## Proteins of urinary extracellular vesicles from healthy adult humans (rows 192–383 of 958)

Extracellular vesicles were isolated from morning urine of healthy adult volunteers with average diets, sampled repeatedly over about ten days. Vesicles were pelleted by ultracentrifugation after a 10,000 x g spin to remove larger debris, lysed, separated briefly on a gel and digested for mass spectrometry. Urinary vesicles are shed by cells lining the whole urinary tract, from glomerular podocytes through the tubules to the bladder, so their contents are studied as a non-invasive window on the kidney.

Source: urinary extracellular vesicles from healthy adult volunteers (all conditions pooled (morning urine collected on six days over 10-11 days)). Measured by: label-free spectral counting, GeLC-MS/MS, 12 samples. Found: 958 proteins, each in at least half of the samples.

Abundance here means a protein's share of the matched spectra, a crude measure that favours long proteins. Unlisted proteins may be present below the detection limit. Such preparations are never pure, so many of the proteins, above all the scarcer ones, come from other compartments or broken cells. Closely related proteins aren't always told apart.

Gene	Amount (%)	Detected in
SLC3A2	0.12	12/12
HRAS	0.12	12/12
RALA	0.12	12/12
HSPA4	0.12	12/12
PLSCR1	0.12	12/12
THY1	0.12	12/12
CA4	0.11	12/12
YWHAG	0.11	12/12
TOLLIP	0.11	12/12
SERPINB6	0.11	12/12
F5H3A6	0.11	12/12
CC2D1A	0.11	12/12
FLOT1	0.11	12/12
EPHX2	0.11	12/12
GOT1	0.11	12/12
NPHS1	0.11	12/12
CHMP6	0.11	12/12
LAP3	0.11	12/12
FASN	0.11	12/12
PLS1	0.11	12/12
FOLR1	0.11	12/12
AP2A1	0.11	12/12
PPL	0.11	12/12
RAB1A	0.11	12/12
EPS8L1	0.11	12/12
E7EVF4	0.11	12/12
ARRDC1	0.11	12/12
ENO3	0.11	12/12
PRDX1	0.1	12/12
RAC2	0.1	12/12
NRAS	0.1	12/12
E9PNW4	0.1	11/12
CPNE8	0.1	12/12
HEBP1	0.1	12/12
DCXR	0.1	12/12
RALB	0.1	12/12
MELTF	0.1	12/12
HSP90AA1	0.1	12/12
SLK	0.1	12/12
TKFC	0.1	12/12
AKR1A1	0.1	12/12
TXN	0.1	12/12
PRDX2	0.099	12/12
STXBP2	0.099	12/12
SLCO4C1	0.099	12/12
LYN	0.098	12/12
GSR	0.098	12/12
TLN1	0.098	12/12
CYFIP1	0.098	12/12
PDCD6	0.098	12/12
RAP2B	0.098	12/12
APOE	0.097	12/12
ITM2B	0.097	12/12
SORD	0.097	11/12
SUSD2	0.097	12/12
CAPN1	0.096	12/12
E7EWA4	0.096	12/12
BAIAP2L1	0.095	12/12
CYBRD1	0.095	12/12
KRT10	0.095	12/12
VCP	0.094	12/12
TUBB2A	0.094	12/12
VPS28	0.094	12/12
EHD3	0.094	12/12
RAB2B	0.094	12/12
RAB2A	0.094	12/12
CBR1	0.094	12/12
ACLY	0.094	12/12
PGM1	0.094	12/12
ARL13B	0.093	12/12
NPEPPS	0.093	12/12
AKR1B1	0.092	12/12
RNH1	0.092	12/12
ASAH1	0.092	12/12
YWHAB	0.092	12/12
CRIM1	0.092	12/12
SCIN	0.091	12/12
CAPZB	0.091	12/12
LAMP1	0.09	12/12
NME1	0.09	12/12
G5E9B2	0.09	12/12
TAOK3	0.09	12/12
ITGAV	0.089	12/12
NQO2	0.089	12/12
SRRM2	0.089	12/12
PLS3	0.089	12/12
HPN	0.089	12/12
OXSR1	0.088	12/12
GNAQ	0.088	12/12
KRAS	0.087	12/12
ACTR2	0.087	12/12
VPS37B	0.087	12/12
SFN	0.087	12/12
ACE2	0.086	12/12
TRG14	0.086	12/12
FLNB	0.086	12/12
PATJ	0.086	12/12
RAB21	0.084	12/12
STK25	0.084	12/12
NAPRT	0.084	12/12
DDAH2	0.084	12/12
CRK	0.083	12/12
PCBP2	0.083	12/12
PNP	0.083	12/12
STEAP4	0.083	12/12
FABP3	0.082	12/12
YWHAH	0.082	12/12
PHGDH	0.082	12/12
STX7	0.081	12/12
ALDH7A1	0.081	12/12
HSPA12A	0.081	12/12
F5H715	0.081	12/12
IGH@	0.081	12/12
NCKAP1	0.081	12/12
ULK3	0.081	12/12
ENO2	0.081	12/12
HPRT1	0.081	12/12
E7ETY3	0.081	12/12
GNAS	0.08	12/12
FAH	0.08	12/12
APEH	0.08	12/12
CLTC	0.08	11/12
GPI	0.079	12/12
KRT2	0.079	12/12
STX3	0.078	12/12
MYOF	0.077	12/12
ATP6V0A4	0.077	12/12
ACSL4	0.077	12/12
ITCH	0.077	12/12
ATP4A	0.076	12/12
HEBP2	0.076	12/12
GSS	0.076	12/12
EEF1A1	0.075	12/12
VPS35	0.075	12/12
PSCA	0.075	12/12
BHMT2	0.075	12/12
CRB2	0.075	12/12
RAPGEF3	0.075	12/12
GSTM3	0.075	12/12
AKR7A2	0.074	12/12
ACTR3	0.074	12/12
CPM	0.074	12/12
RHOB	0.074	12/12
AKR1C3	0.074	12/12
ATP6V1H	0.074	12/12
CD2AP	0.074	12/12
CYRIB	0.074	12/12
Q8IXE2	0.073	12/12
MYO6	0.073	12/12
BLVRB	0.073	12/12
RAB5B	0.073	12/12
GPRC5A	0.073	12/12
TMPRSS2	0.072	12/12
PAFAH1B3	0.072	12/12
NCSTN	0.072	12/12
GNA11	0.071	12/12
SRC	0.071	12/12
AQP2	0.071	12/12
CTSD	0.071	12/12
LGALS8	0.071	12/12
HSP90AB1	0.071	12/12
TGM4	0.07	7/12
ALDH1L1	0.07	12/12
ARL15	0.07	12/12
SPAST	0.07	12/12
CAPS	0.07	12/12
LASP1	0.07	11/12
IGHG3	0.07	12/12
YKT6	0.069	12/12
PGK2	0.069	12/12
MTHFD1	0.068	12/12
PSMA7	0.068	12/12
B7Z6Q5	0.068	12/12
PGLS	0.068	12/12
TAOK1	0.068	12/12
AP1B1	0.068	12/12
LCP1	0.067	12/12
APPL2	0.067	12/12
EFNB1	0.066	12/12
HSPH1	0.066	12/12
FLOT2	0.066	12/12
RAB8B	0.065	12/12
B4E2U0	0.065	12/12
IGHG2	0.064	12/12
PTPRO	0.064	12/12
GLOD4	0.064	12/12
NAXE	0.064	12/12
PRDX5	0.064	12/12
FBP1	0.063	12/12
TAGLN2	0.063	12/12
SLC3A1	0.063	12/12
GLO1	0.063	12/12